## Rattus norvegicus Plppr1, Phospholipid phosphatase-related protein type 1 [Q6WAY2]

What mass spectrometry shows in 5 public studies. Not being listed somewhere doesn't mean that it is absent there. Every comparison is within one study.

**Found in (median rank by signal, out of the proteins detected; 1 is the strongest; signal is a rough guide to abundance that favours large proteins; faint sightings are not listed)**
  lateral septum — no. 2600 of 3800 (1 study)
  cortical neurons — no. 3200 of 4700 (1 study)
  hippocampus — no. 5100 of 8500 (2 studies, 5000 to 5100)

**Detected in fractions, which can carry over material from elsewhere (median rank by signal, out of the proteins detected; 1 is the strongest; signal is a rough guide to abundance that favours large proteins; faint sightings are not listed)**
  cortical neurons, cell surface — no. 180 of 830 (1 study)